# glmU Bifunctional protein GlmU in Rhizobium favelukesii

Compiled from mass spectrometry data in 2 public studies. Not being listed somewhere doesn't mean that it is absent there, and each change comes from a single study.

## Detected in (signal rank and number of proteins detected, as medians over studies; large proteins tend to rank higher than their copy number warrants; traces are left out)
* cultured cells	no. 860 of 3300 (1 study)

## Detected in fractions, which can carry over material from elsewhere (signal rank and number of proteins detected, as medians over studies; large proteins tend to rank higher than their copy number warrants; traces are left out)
* cultured cells, cytosol	no. 430 of 1800 (1 study)
* cultured cells, membranes	no. 800 of 2800 (1 study)